Title: Small molecules in conditioned medium of human MDA-MB-453 breast cancer cells in forced suspension, positive ion mode

MDA-MB-453 breast cancer cells, used in this study as a triple-negative model, were kept in forced suspension on poly-HEMA-coated plates to mimic anchorage-independent survival. They were given DMSO vehicle in DMEM with 10% fetal bovine serum for 48 hours without a medium change. The spent medium was profiled by reversed-phase LC-MS in positive ion mode, with attention to tryptophan and its kynurenine-pathway catabolites.

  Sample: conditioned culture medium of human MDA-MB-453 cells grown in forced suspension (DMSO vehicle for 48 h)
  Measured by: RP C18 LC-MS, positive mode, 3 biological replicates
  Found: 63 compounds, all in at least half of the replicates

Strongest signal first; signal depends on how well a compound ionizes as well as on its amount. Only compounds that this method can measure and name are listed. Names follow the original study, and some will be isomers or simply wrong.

1. Leucine or Isoleucine
2. Phenylalanine
3. Tyrosine
4. Methionine
5. Arginine
6. Valine
7. Glutamine
8. Hypoxanthine
9. Proline
10. Lysine
11. Tryptophan
12. Threonine
13. Pantothenol
14. Nicotinamide
15. Histidine
16. Cysteine
17. Alanine
18. Indolepyruvic acid
19. Asparagine
20. Picolinic acid
21. Folic acid
22. Guanine
23. Ornithine
24. Serine
25. Glutamic acid
26. Xanthine
27. Kynurenine
28. Cystine
29. Pantetheine
30. Methionine sulfoxide or Pyridoxal
31. Allantoic acid
32. Fructose 1,6-bisphosphate
33. 5-Hydroxyindoleacetic acid
34. Creatine
35. Aspartic acid
36. 5-Hydroxyisouric acid
37. CAR 2:0
38. Anthranilic acid
39. Creatinine
40. UMP
41. CAR 5:0
42. Uracil
43. 2',3'-Cyclic CMP
44. CAR 6:0
45. CAR 8:0
46. N-Formylkynurenine
47. dAMP
48. CAR 4:0
49. 4-Acetamidobutanoic acid
50. Thymine
51. N-Methylethanolamine phosphate
52. CAR 3:0
53. CAR 8:1
54. 4'-Phosphopantothenic acid
55. 3-Methyldioxyindole
56. Thymidine
57. ITP
58. 8-Methoxykynurenic acid
59. Adenosine
60. Adenine
61. Allantoin — seen in 2 of 3
62. trans-4-Hydroxyproline
63. Indole-3-acetic acid

Amino acids from the DMEM base, led by leucine/isoleucine, phenylalanine and tyrosine, dominate the signal. Kynurenine and N-formylkynurenine, products of tryptophan breakdown by TDO2 and IDO1, are detected at low levels. Peak areas do not translate into relative concentrations between different compounds.